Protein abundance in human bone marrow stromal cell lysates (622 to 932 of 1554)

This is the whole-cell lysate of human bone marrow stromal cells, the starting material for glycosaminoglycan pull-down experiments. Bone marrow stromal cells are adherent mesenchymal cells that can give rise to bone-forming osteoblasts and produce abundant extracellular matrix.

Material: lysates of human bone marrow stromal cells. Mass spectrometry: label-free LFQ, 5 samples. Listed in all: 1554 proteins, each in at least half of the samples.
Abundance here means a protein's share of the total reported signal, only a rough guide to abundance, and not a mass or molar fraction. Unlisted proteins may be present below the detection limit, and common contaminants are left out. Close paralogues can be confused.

| Rank | Symbol | Protein | Amount (%) | Seen in |
| --- | --- | --- | --- | --- |
| 622 | ACAA2 | 3-ketoacyl-CoA thiolase, mitochondrial | 0.017 | 5/5 |
| 623 | STX12 | Syntaxin-12 | 0.016 | 5/5 |
| 624 | TMED7 | Transmembrane emp24 domain-containing protein 7 | 0.016 | 5/5 |
| 625 | HLA-A | HLA class I histocompatibility antigen, A alpha chain | 0.016 | 5/5 |
| 626 | ERP44 | Endoplasmic reticulum resident protein 44 | 0.016 | 5/5 |
| 627 | PTGIS | Prostacyclin synthase | 0.016 | 5/5 |
| 628 | CSRP2 | Cysteine and glycine-rich protein 2 | 0.016 | 5/5 |
| 629 | APMAP | Adipocyte plasma membrane-associated protein | 0.016 | 5/5 |
| 630 | PSME1 | Proteasome activator complex subunit 1 | 0.016 | 5/5 |
| 631 | RAB5A | Ras-related protein Rab-5A | 0.016 | 5/5 |
| 632 | NSF | Vesicle-fusing ATPase | 0.016 | 5/5 |
| 633 | PC | Pyruvate carboxylase, mitochondrial | 0.016 | 5/5 |
| 634 | MYO1B | Unconventional myosin-Ib | 0.016 | 5/5 |
| 635 | ITGB5 | Integrin beta-5 | 0.016 | 5/5 |
| 636 | EIF5 | Eukaryotic translation initiation factor 5 | 0.016 | 5/5 |
| 637 | STOM | Stomatin | 0.016 | 5/5 |
| 638 | PSMD4 | 26S proteasome non-ATPase regulatory subunit 4 | 0.016 | 5/5 |
| 639 | CD9 | CD9 antigen | 0.016 | 5/5 |
| 640 | SH3GL1 | Endophilin-A2 | 0.016 | 5/5 |
| 641 | VBP1 | Prefoldin subunit 3 | 0.016 | 5/5 |
| 642 | XRCC5 | X-ray repair cross-complementing protein 5 | 0.016 | 5/5 |
| 643 | STT3A | Dolichyl-diphosphooligosaccharide--protein glycosyltransferase subunit STT3A | 0.016 | 5/5 |
| 644 | SNX12 | Sorting nexin-12 | 0.016 | 5/5 |
| 645 | WASHC5 | WASH complex subunit 5 | 0.016 | 3/5 |
| 646 | SSR4 | Translocon-associated protein subunit delta | 0.016 | 5/5 |
| 647 | PDCD5 | Programmed cell death protein 5 | 0.016 | 5/5 |
| 648 | RAB23 | Ras-related protein Rab-23 | 0.016 | 5/5 |
| 649 | GLB1 | Beta-galactosidase | 0.016 | 5/5 |
| 650 | GLO1 | Lactoylglutathione lyase | 0.016 | 5/5 |
| 651 | UAP1 | UDP-N-acetylhexosamine pyrophosphorylase | 0.015 | 5/5 |
| 652 | RPL27A | Large ribosomal subunit protein uL15 | 0.015 | 5/5 |
| 653 | PSMA5 | Proteasome subunit alpha type-5 | 0.015 | 5/5 |
| 654 | EIF2S3/EIF2S3B | Eukaryotic translation initiation factor 2 subunit 3 | 0.015 | 5/5 |
| 655 | EIF2S2 | Eukaryotic translation initiation factor 2 subunit 2 | 0.015 | 5/5 |
| 656 | NEK7 | Serine/threonine-protein kinase Nek7 | 0.015 | 5/5 |
| 657 | RPL34 | Large ribosomal subunit protein eL34 | 0.015 | 5/5 |
| 658 | FSTL1 | Follistatin-related protein 1 | 0.015 | 5/5 |
| 659 | SOD2 | Superoxide dismutase [Mn], mitochondrial | 0.015 | 5/5 |
| 660 | RTCB | RNA-splicing ligase RtcB homolog | 0.015 | 5/5 |
| 661 | SEC61B | Protein transport protein Sec61 subunit beta | 0.015 | 5/5 |
| 662 | ASNS | Asparagine synthetase [glutamine-hydrolyzing] | 0.015 | 5/5 |
| 663 | PSMD13 | 26S proteasome non-ATPase regulatory subunit 13 | 0.015 | 5/5 |
| 664 | GCN1 | Stalled ribosome sensor GCN1 | 0.015 | 5/5 |
| 665 | MANF | Mesencephalic astrocyte-derived neurotrophic factor | 0.015 | 5/5 |
| 666 | FKBP2 | Peptidyl-prolyl cis-trans isomerase FKBP2 | 0.015 | 5/5 |
| 667 | AIFM1 | Apoptosis-inducing factor 1, mitochondrial | 0.015 | 5/5 |
| 668 | NANS | N-acetylneuraminate-9-phosphate synthase | 0.015 | 5/5 |
| 669 | CHMP1B | Charged multivesicular body protein 1b | 0.015 | 5/5 |
| 670 | LARS1 | Leucine--tRNA ligase, cytoplasmic | 0.015 | 5/5 |
| 671 | ETFA | Electron transfer flavoprotein subunit alpha, mitochondrial | 0.014 | 5/5 |
| 672 | SDC2 | Syndecan-2 | 0.014 | 5/5 |
| 673 | SRM | Spermidine synthase | 0.014 | 5/5 |
| 674 | VCAN | Versican core protein | 0.014 | 5/5 |
| 675 | PSMC5 | 26S proteasome regulatory subunit 8 | 0.014 | 5/5 |
| 676 | CD248 | Endosialin | 0.014 | 5/5 |
| 677 | RARS1 | Arginine--tRNA ligase, cytoplasmic | 0.014 | 5/5 |
| 678 | STMN1 | Stathmin | 0.014 | 5/5 |
| 679 | PPA1 | Inorganic pyrophosphatase | 0.014 | 5/5 |
| 680 | FBLN2 | Fibulin-2 | 0.014 | 5/5 |
| 681 | HAGH | Hydroxyacylglutathione hydrolase, mitochondrial | 0.014 | 5/5 |
| 682 | TMEM43 | Transmembrane protein 43 | 0.014 | 5/5 |
| 683 | CLIP1 | CAP-Gly domain-containing linker protein 1 | 0.014 | 5/5 |
| 684 | PDLIM2 | PDZ and LIM domain protein 2 | 0.014 | 5/5 |
| 685 | TMA7 | Translation machinery-associated protein 7 | 0.014 | 5/5 |
| 686 | GSTM3 | Glutathione S-transferase Mu 3 | 0.014 | 5/5 |
| 687 | PEPD | Xaa-Pro dipeptidase | 0.014 | 5/5 |
| 688 | ALDH2 | Aldehyde dehydrogenase, mitochondrial | 0.014 | 5/5 |
| 689 | PSMC3 | 26S proteasome regulatory subunit 6A | 0.014 | 5/5 |
| 690 | NAP1L4 | Nucleosome assembly protein 1-like 4 | 0.014 | 5/5 |
| 691 | EML2 | Echinoderm microtubule-associated protein-like 2 | 0.014 | 4/5 |
| 692 | COL6A2 | Collagen alpha-2(VI) chain | 0.014 | 5/5 |
| 693 | VAMP3 | Vesicle-associated membrane protein 3 | 0.014 | 5/5 |
| 694 | FTL | Ferritin light chain | 0.014 | 5/5 |
| 695 | CHCHD3 | MICOS complex subunit MIC19 | 0.014 | 5/5 |
| 696 | CD47 | Leukocyte surface antigen CD47 | 0.013 | 5/5 |
| 697 | RNPEP | Aminopeptidase B | 0.013 | 5/5 |
| 698 | NIPSNAP3A | Protein NipSnap homolog 3A | 0.013 | 5/5 |
| 699 | PSMC4 | 26S proteasome regulatory subunit 6B | 0.013 | 5/5 |
| 700 | NSFL1C | NSFL1 cofactor p47 | 0.013 | 5/5 |
| 701 | PTPN11 | Tyrosine-protein phosphatase non-receptor type 11 | 0.013 | 5/5 |
| 702 | BASP1 | Brain acid soluble protein 1 | 0.013 | 5/5 |
| 703 | ATP1B3 | Sodium/potassium-transporting ATPase subunit beta-3 | 0.013 | 5/5 |
| 704 | PGM3 | Phosphoacetylglucosamine mutase | 0.013 | 5/5 |
| 705 | RANBP1 | Ran-specific GTPase-activating protein | 0.013 | 5/5 |
| 706 | AK3 | GTP:AMP phosphotransferase AK3, mitochondrial | 0.013 | 5/5 |
| 707 | PLD3 | 5'-3' exonuclease PLD3 | 0.013 | 5/5 |
| 708 | COPS3 | COP9 signalosome complex subunit 3 | 0.013 | 5/5 |
| 709 | COL5A1 | Collagen alpha-1(V) chain | 0.013 | 5/5 |
| 710 | GNA11 | Guanine nucleotide-binding protein subunit alpha-11 | 0.013 | 5/5 |
| 711 | CHMP2A | Charged multivesicular body protein 2a | 0.013 | 5/5 |
| 712 | TOLLIP | Toll-interacting protein | 0.013 | 5/5 |
| 713 | HARS1 | Histidine--tRNA ligase, cytoplasmic | 0.013 | 5/5 |
| 714 | TAX1BP3 | Tax1-binding protein 3 | 0.013 | 5/5 |
| 715 | ATP2A2 | Sarcoplasmic/endoplasmic reticulum calcium ATPase 2 | 0.013 | 5/5 |
| 716 | YBX3 | Y-box-binding protein 3 | 0.013 | 5/5 |
| 717 | ME1 | NADP-dependent malic enzyme | 0.013 | 5/5 |
| 718 | GPC1 | Glypican-1 | 0.013 | 5/5 |
| 719 | TWF1 | Twinfilin-1 | 0.013 | 5/5 |
| 720 | SURF4 | Surfeit locus protein 4 | 0.013 | 5/5 |
| 721 | PPM1B | Protein phosphatase 1B | 0.013 | 4/5 |
| 722 | TXNL1 | Thioredoxin-like protein 1 | 0.013 | 5/5 |
| 723 | ACBD3 | Golgi resident protein GCP60 | 0.013 | 5/5 |
| 724 | IGFBP7 | Insulin-like growth factor-binding protein 7 | 0.013 | 5/5 |
| 725 | CAPZA2 | F-actin-capping protein subunit alpha-2 | 0.013 | 5/5 |
| 726 | RPS15A | Small ribosomal subunit protein uS8 | 0.013 | 5/5 |
| 727 | HNRNPD | Heterogeneous nuclear ribonucleoprotein D0 | 0.013 | 5/5 |
| 728 | LGALS1 | Galectin-1 | 0.013 | 5/5 |
| 729 | LIMCH1 | LIM and calponin homology domains-containing protein 1 | 0.013 | 5/5 |
| 730 | FKBP7 | Peptidyl-prolyl cis-trans isomerase FKBP7 | 0.013 | 5/5 |
| 731 | CTPS1 | CTP synthase 1 | 0.013 | 5/5 |
| 732 | SETD7 | Histone-lysine N-methyltransferase SETD7 | 0.013 | 5/5 |
| 733 | MESD | LRP chaperone MESD | 0.013 | 5/5 |
| 734 | ECHS1 | Enoyl-CoA hydratase, mitochondrial | 0.012 | 5/5 |
| 735 | CRK | Adapter molecule crk | 0.012 | 5/5 |
| 736 | DCTN2 | Dynactin subunit 2 | 0.012 | 5/5 |
| 737 | STRAP | Serine-threonine kinase receptor-associated protein | 0.012 | 5/5 |
| 738 | OAT | Ornithine aminotransferase, mitochondrial | 0.012 | 5/5 |
| 739 | EIF3E | Eukaryotic translation initiation factor 3 subunit E | 0.012 | 5/5 |
| 740 | ASPH | Aspartyl/asparaginyl beta-hydroxylase | 0.012 | 5/5 |
| 741 | SLC16A3 | Monocarboxylate transporter 4 | 0.012 | 5/5 |
| 742 | EIF2S1 | Eukaryotic translation initiation factor 2 subunit 1 | 0.012 | 5/5 |
| 743 | PSMD9 | 26S proteasome non-ATPase regulatory subunit 9 | 0.012 | 5/5 |
| 744 | MAP1LC3B/MAP1LC3B2 | Microtubule-associated protein 1 light chain 3 beta | 0.012 | 5/5 |
| 745 | YKT6 | Synaptobrevin homolog YKT6 | 0.012 | 5/5 |
| 746 | PFDN2 | Prefoldin subunit 2 | 0.012 | 5/5 |
| 747 | PHPT1 | 14 kDa phosphohistidine phosphatase | 0.012 | 5/5 |
| 748 | AK2 | Adenylate kinase 2, mitochondrial | 0.012 | 5/5 |
| 749 | HGS | Hepatocyte growth factor-regulated tyrosine kinase substrate | 0.012 | 5/5 |
| 750 | COPZ2 | Coatomer subunit zeta-2 | 0.012 | 5/5 |
| 751 | HNRNPH1 | Heterogeneous nuclear ribonucleoprotein H | 0.012 | 5/5 |
| 752 | EIF4A2 | Eukaryotic initiation factor 4A-II | 0.012 | 5/5 |
| 753 | DDX1 | ATP-dependent RNA helicase DDX1 | 0.012 | 5/5 |
| 754 | BAX | Apoptosis regulator BAX | 0.012 | 5/5 |
| 755 | GPX4 | Phospholipid hydroperoxide glutathione peroxidase GPX4 | 0.012 | 5/5 |
| 756 | SLC25A24 | Mitochondrial adenyl nucleotide antiporter SLC25A24 | 0.012 | 5/5 |
| 757 | DNAJA1 | DnaJ homolog subfamily A member 1 | 0.012 | 5/5 |
| 758 | ATP5MG | ATP synthase F(0) complex subunit g, mitochondrial | 0.012 | 5/5 |
| 759 | GSPT1 | Eukaryotic peptide chain release factor GTP-binding subunit ERF3A | 0.012 | 5/5 |
| 760 | ALDH18A1 | Delta-1-pyrroline-5-carboxylate synthase | 0.012 | 5/5 |
| 761 | FKBP4 | Peptidyl-prolyl cis-trans isomerase FKBP4 | 0.012 | 5/5 |
| 762 | SNX1 | Sorting nexin-1 | 0.012 | 5/5 |
| 763 | PRDX3 | Thioredoxin-dependent peroxide reductase, mitochondrial | 0.012 | 5/5 |
| 764 | OXSR1 | Serine/threonine-protein kinase OSR1 | 0.012 | 5/5 |
| 765 | CDV3 | Protein CDV3 homolog | 0.012 | 5/5 |
| 766 | HSD17B12 | Very-long-chain 3-oxoacyl-CoA reductase | 0.012 | 5/5 |
| 767 | BAG2 | BAG family molecular chaperone regulator 2 | 0.011 | 5/5 |
| 768 | RAB5C | Ras-related protein Rab-5C | 0.011 | 5/5 |
| 769 | PVR | Poliovirus receptor | 0.011 | 5/5 |
| 770 | RUVBL2 | RuvB-like 2 | 0.011 | 5/5 |
| 771 | SLC1A5 | Neutral amino acid transporter B(0) | 0.011 | 5/5 |
| 772 | MARS1 | Methionine--tRNA ligase, cytoplasmic | 0.011 | 5/5 |
| 773 | PURA | Transcriptional activator protein Pur-alpha | 0.011 | 5/5 |
| 774 | COPS4 | COP9 signalosome complex subunit 4 | 0.011 | 5/5 |
| 775 | CTSA | Lysosomal protective protein | 0.011 | 5/5 |
| 776 | GPX8 | Probable glutathione peroxidase 8 | 0.011 | 5/5 |
| 777 | ARL8B | ADP-ribosylation factor-like protein 8B | 0.011 | 5/5 |
| 778 | TBCB | Tubulin-folding cofactor B | 0.011 | 5/5 |
| 779 | PAICS | Bifunctional phosphoribosylaminoimidazole carboxylase/phosphoribosylaminoimidazole succinocarboxamide synthetase | 0.011 | 5/5 |
| 780 | CHMP5 | Charged multivesicular body protein 5 | 0.011 | 5/5 |
| 781 | SPCS2 | Signal peptidase complex subunit 2 | 0.011 | 5/5 |
| 782 | CNDP2 | Cytosolic non-specific dipeptidase | 0.011 | 5/5 |
| 783 | DENR | Density-regulated protein | 0.011 | 5/5 |
| 784 | SLC25A1 | Tricarboxylate transport protein, mitochondrial | 0.011 | 5/5 |
| 785 | PRCP | Lysosomal Pro-X carboxypeptidase | 0.011 | 5/5 |
| 786 | LANCL1 | Glutathione S-transferase LANCL1 | 0.011 | 5/5 |
| 787 | NAPA | Alpha-soluble NSF attachment protein | 0.011 | 5/5 |
| 788 | SRP14 | Signal recognition particle 14 kDa protein | 0.011 | 5/5 |
| 789 | MYH10 | Myosin-10 | 0.011 | 5/5 |
| 790 | VPS29 | Vacuolar protein sorting-associated protein 29 | 0.011 | 5/5 |
| 791 | QDPR | Dihydropteridine reductase | 0.011 | 5/5 |
| 792 | ACAT1 | Acetyl-CoA acetyltransferase, mitochondrial | 0.011 | 5/5 |
| 793 | ALDH4A1 | Delta-1-pyrroline-5-carboxylate dehydrogenase, mitochondrial | 0.011 | 5/5 |
| 794 | ERGIC1 | Endoplasmic reticulum-Golgi intermediate compartment protein 1 | 0.011 | 5/5 |
| 795 | TFG | Protein TFG | 0.011 | 5/5 |
| 796 | AP2M1 | AP-2 complex subunit mu | 0.011 | 5/5 |
| 797 | DNM1L | Dynamin-1-like protein | 0.011 | 5/5 |
| 798 | TOM1 | Target of Myb1 membrane trafficking protein | 0.011 | 5/5 |
| 799 | AP1G1 | AP-1 complex subunit gamma-1 | 0.011 | 5/5 |
| 800 | EIF3J | Eukaryotic translation initiation factor 3 subunit J | 0.01 | 5/5 |
| 801 | LPP | Lipoma-preferred partner | 0.01 | 5/5 |
| 802 | PDIA5 | Protein disulfide-isomerase A5 | 0.01 | 5/5 |
| 803 | CTSZ | Cathepsin Z | 0.01 | 5/5 |
| 804 | GPD2 | Glycerol-3-phosphate dehydrogenase, mitochondrial | 0.01 | 5/5 |
| 805 | CTNND1 | Catenin delta-1 | 0.01 | 5/5 |
| 806 | SDHA | Succinate dehydrogenase [ubiquinone] flavoprotein subunit, mitochondrial | 0.01 | 5/5 |
| 807 | ESYT2 | Extended synaptotagmin-2 | 0.01 | 5/5 |
| 808 | NDRG1 | Protein NDRG1 | 0.01 | 5/5 |
| 809 | SUCLG1 | Succinate--CoA ligase [ADP/GDP-forming] subunit alpha, mitochondrial | 0.01 | 5/5 |
| 810 | PNP | Purine nucleoside phosphorylase | 0.01 | 5/5 |
| 811 | NNT | NAD(P) transhydrogenase, mitochondrial | 0.01 | 5/5 |
| 812 | ATP5IF1 | ATPase inhibitor, mitochondrial | 0.01 | 3/5 |
| 813 | PSMB2 | Proteasome subunit beta type-2 | 0.01 | 5/5 |
| 814 | PYCR1 | Pyrroline-5-carboxylate reductase 1, mitochondrial | 0.01 | 5/5 |
| 815 | CPPED1 | Serine/threonine-protein phosphatase CPPED1 | 0.0099 | 5/5 |
| 816 | FKBP1A | Peptidyl-prolyl cis-trans isomerase FKBP1A | 0.0099 | 5/5 |
| 817 | COL8A1 | Collagen alpha-1(VIII) chain | 0.0098 | 5/5 |
| 818 | RAPH1 | Ras-associated and pleckstrin homology domains-containing protein 1 | 0.0098 | 5/5 |
| 819 | ADD3 | Gamma-adducin | 0.0098 | 5/5 |
| 820 | PITPNA | Phosphatidylinositol transfer protein alpha isoform | 0.0097 | 5/5 |
| 821 | LETM1 | Mitochondrial proton/calcium exchanger protein | 0.0097 | 5/5 |
| 822 | CHMP1A | Charged multivesicular body protein 1a | 0.0096 | 5/5 |
| 823 | PPP3CA | Protein phosphatase 3 catalytic subunit alpha | 0.0096 | 5/5 |
| 824 | IDH3A | Isocitrate dehydrogenase [NAD] subunit alpha, mitochondrial | 0.0096 | 5/5 |
| 825 | UTRN | Utrophin | 0.0096 | 5/5 |
| 826 | UBE2N/UBE2NL | Ubiquitin-conjugating enzyme E2 N | 0.0096 | 5/5 |
| 827 | EIF3G | Eukaryotic translation initiation factor 3 subunit G | 0.0095 | 5/5 |
| 828 | DDX3X | ATP-dependent RNA helicase DDX3X | 0.0095 | 5/5 |
| 829 | ITGA5 | Integrin alpha-5 | 0.0094 | 5/5 |
| 830 | CACYBP | Calcyclin-binding protein | 0.0094 | 5/5 |
| 831 | PGLS | 6-phosphogluconolactonase | 0.0094 | 5/5 |
| 832 | VPS26A | Vacuolar protein sorting-associated protein 26A | 0.0093 | 5/5 |
| 833 | ARL3 | ADP-ribosylation factor-like protein 3 | 0.0093 | 5/5 |
| 834 | CYGB | Cytoglobin | 0.0093 | 5/5 |
| 835 | IVD | Isovaleryl-CoA dehydrogenase, mitochondrial | 0.0093 | 5/5 |
| 836 | PLXNB2 | Plexin-B2 | 0.0093 | 5/5 |
| 837 | PREP | Prolyl endopeptidase | 0.0092 | 5/5 |
| 838 | CPNE1 | Copine-1 | 0.0092 | 5/5 |
| 839 | ABHD14B | Putative protein-lysine deacylase ABHD14B | 0.0092 | 5/5 |
| 840 | DPP3 | Dipeptidyl peptidase 3 | 0.0092 | 5/5 |
| 841 | GNAS | Guanine nucleotide-binding protein G(s) subunit alpha isoforms short | 0.0091 | 5/5 |
| 842 | MTDH | Protein LYRIC | 0.0091 | 5/5 |
| 843 | PPIC | Peptidyl-prolyl cis-trans isomerase C | 0.0091 | 5/5 |
| 844 | ATP2B1 | Plasma membrane calcium-transporting ATPase 1 | 0.0091 | 5/5 |
| 845 | CD276 | CD276 antigen | 0.0091 | 5/5 |
| 846 | RPL23 | Large ribosomal subunit protein uL14 | 0.0091 | 4/5 |
| 847 | PITPNB | Phosphatidylinositol transfer protein beta isoform | 0.0091 | 5/5 |
| 848 | SCCPDH | Saccharopine dehydrogenase-like oxidoreductase | 0.009 | 5/5 |
| 849 | TNKS1BP1 | 182 kDa tankyrase-1-binding protein | 0.009 | 5/5 |
| 850 | DUT | Deoxyuridine 5'-triphosphate nucleotidohydrolase, mitochondrial | 0.009 | 5/5 |
| 851 | STAT3 | Signal transducer and activator of transcription 3 | 0.009 | 5/5 |
| 852 | ACOT7 | Cytosolic acyl coenzyme A thioester hydrolase | 0.0089 | 5/5 |
| 853 | C1QBP | Complement component 1 Q subcomponent-binding protein, mitochondrial | 0.0089 | 5/5 |
| 854 | PTPA | Serine/threonine-protein phosphatase 2A activator | 0.0089 | 5/5 |
| 855 | EIF3H | Eukaryotic translation initiation factor 3 subunit H | 0.0088 | 5/5 |
| 856 | HSPH1 | Heat shock protein 105 kDa | 0.0088 | 5/5 |
| 857 | RUVBL1 | RuvB-like 1 | 0.0088 | 5/5 |
| 858 | RTRAF | RNA transcription, translation and transport factor protein | 0.0088 | 5/5 |
| 859 | CDH11 | Cadherin-11 | 0.0088 | 5/5 |
| 860 | RRAS2 | Ras-related protein R-Ras2 | 0.0088 | 5/5 |
| 861 | ETF1 | Eukaryotic peptide chain release factor subunit 1 | 0.0088 | 5/5 |
| 862 | AKR1C3 | Aldo-keto reductase family 1 member C3 | 0.0088 | 4/5 |
| 863 | GMDS | GDP-mannose 4,6 dehydratase | 0.0087 | 5/5 |
| 864 | IARS2 | Isoleucine--tRNA ligase, mitochondrial | 0.0087 | 5/5 |
| 865 | MAPK3 | Mitogen-activated protein kinase 3 | 0.0087 | 5/5 |
| 866 | SH3BGRL | Adapter SH3BGRL | 0.0086 | 5/5 |
| 867 | AK4 | Adenylate kinase 4, mitochondrial | 0.0086 | 5/5 |
| 868 | APRT | Adenine phosphoribosyltransferase | 0.0086 | 5/5 |
| 869 | DPP7 | Dipeptidyl peptidase 2 | 0.0086 | 5/5 |
| 870 | EIF4G2 | Eukaryotic translation initiation factor 4 gamma 2 | 0.0086 | 5/5 |
| 871 | HADH | Hydroxyacyl-coenzyme A dehydrogenase, mitochondrial | 0.0085 | 5/5 |
| 872 | FAM162A | Protein FAM162A | 0.0085 | 5/5 |
| 873 | CRTAP | Cartilage-associated protein | 0.0084 | 5/5 |
| 874 | CORO1B | Coronin-1B | 0.0084 | 5/5 |
| 875 | NT5C2 | Cytosolic purine 5'-nucleotidase | 0.0084 | 5/5 |
| 876 | RAB21 | Ras-related protein Rab-21 | 0.0084 | 4/5 |
| 877 | NOMO1/NOMO3/NOMO2 | BOS complex subunit NOMO1 | 0.0084 | 5/5 |
| 878 | UBA6 | Ubiquitin-like modifier-activating enzyme 6 | 0.0084 | 5/5 |
| 879 | CFL2 | Cofilin-2 | 0.0083 | 5/5 |
| 880 | HEBP2 | Heme-binding protein 2 | 0.0083 | 5/5 |
| 881 | PDHB | Pyruvate dehydrogenase E1 component subunit beta, mitochondrial | 0.0083 | 5/5 |
| 882 | OTUB1 | Ubiquitin thioesterase OTUB1 | 0.0083 | 5/5 |
| 883 | EIF1AX/EIF1AY | Eukaryotic translation initiation factor 1A, X-chromosomal | 0.0082 | 5/5 |
| 884 | GOPC | Golgi-associated PDZ and coiled-coil motif-containing protein | 0.0082 | 5/5 |
| 885 | SDHB | Succinate dehydrogenase [ubiquinone] iron-sulfur subunit, mitochondrial | 0.0082 | 5/5 |
| 886 | PRKACA | cAMP-dependent protein kinase catalytic subunit alpha | 0.0081 | 5/5 |
| 887 | MLEC | Malectin | 0.0081 | 5/5 |
| 888 | ARSA | Arylsulfatase A | 0.0081 | 5/5 |
| 889 | ALDH1B1 | Aldehyde dehydrogenase X, mitochondrial | 0.008 | 5/5 |
| 890 | NCSTN | Nicastrin | 0.008 | 5/5 |
| 891 | FDPS | Farnesyl pyrophosphate synthase | 0.008 | 5/5 |
| 892 | HEXA | Beta-hexosaminidase subunit alpha | 0.0079 | 5/5 |
| 893 | SFXN3 | Sideroflexin-3 | 0.0079 | 5/5 |
| 894 | SCRN1 | Secernin-1 | 0.0079 | 5/5 |
| 895 | SRPRB | Signal recognition particle receptor subunit beta | 0.0079 | 5/5 |
| 896 | SLC25A5 | ADP/ATP translocase 2 | 0.0078 | 5/5 |
| 897 | PSMD8 | 26S proteasome non-ATPase regulatory subunit 8 | 0.0078 | 5/5 |
| 898 | GET3 | ATPase GET3 | 0.0078 | 5/5 |
| 899 | BTF3 | Transcription factor BTF3 | 0.0078 | 5/5 |
| 900 | DSP | Desmoplakin | 0.0078 | 5/5 |
| 901 | EIF3C/EIF3CL | Eukaryotic translation initiation factor 3 subunit C | 0.0077 | 5/5 |
| 902 | PSMD14 | 26S proteasome non-ATPase regulatory subunit 14 | 0.0077 | 5/5 |
| 903 | PSMD7 | 26S proteasome non-ATPase regulatory subunit 7 | 0.0077 | 5/5 |
| 904 | SCFD1 | Sec1 family domain-containing protein 1 | 0.0077 | 5/5 |
| 905 | FAM3C | Protein FAM3C | 0.0077 | 5/5 |
| 906 | H2BC5/H2BC4/H2BC18/… | Histone H2B type 1-D | 0.0076 | 5/5 |
| 907 | SH3GLB1 | Endophilin-B1 | 0.0076 | 5/5 |
| 908 | ERO1A | ERO1-like protein alpha | 0.0076 | 5/5 |
| 909 | LAMC1 | Laminin subunit gamma-1 | 0.0075 | 5/5 |
| 910 | VTA1 | Vacuolar protein sorting-associated protein VTA1 homolog | 0.0074 | 5/5 |
| 911 | DCTN3 | Dynactin subunit 3 | 0.0074 | 4/5 |
| 912 | PTX3 | Pentraxin-related protein PTX3 | 0.0074 | 5/5 |
| 913 | BOLA2 | BolA-like protein 2 | 0.0073 | 5/5 |
| 914 | DDRGK1 | DDRGK domain-containing protein 1 | 0.0073 | 5/5 |
| 915 | GPX1 | Glutathione peroxidase 1 | 0.0073 | 5/5 |
| 916 | EIF3B | Eukaryotic translation initiation factor 3 subunit B | 0.0073 | 5/5 |
| 917 | RAB5B | Ras-related protein Rab-5B | 0.0073 | 5/5 |
| 918 | RPL9 | Large ribosomal subunit protein uL6 | 0.0073 | 5/5 |
| 919 | RPS28 | Small ribosomal subunit protein eS28 | 0.0073 | 3/5 |
| 920 | UQCRC2 | Cytochrome b-c1 complex subunit 2, mitochondrial | 0.0073 | 5/5 |
| 921 | RHOG | Rho-related GTP-binding protein RhoG | 0.0072 | 5/5 |
| 922 | SUB1 | Activated RNA polymerase II transcriptional coactivator p15 | 0.0072 | 5/5 |
| 923 | ERLIN2 | Erlin-2 | 0.0072 | 5/5 |
| 924 | JAM3 | Junctional adhesion molecule C | 0.0072 | 5/5 |
| 925 | XPOT | Exportin-T | 0.0072 | 5/5 |
| 926 | FABP3 | Fatty acid-binding protein, heart | 0.0072 | 5/5 |
| 927 | RPL24 | Large ribosomal subunit protein eL24 | 0.0072 | 5/5 |
| 928 | CBR3 | Carbonyl reductase [NADPH] 3 | 0.0071 | 5/5 |
| 929 | XPO1 | Exportin-1 | 0.0071 | 5/5 |
| 930 | CSE1L | Exportin-2 | 0.0071 | 5/5 |
| 931 | PLOD1 | Procollagen-lysine,2-oxoglutarate 5-dioxygenase 1 | 0.007 | 5/5 |
| 932 | CCDC6 | Coiled-coil domain-containing protein 6 | 0.007 | 5/5 |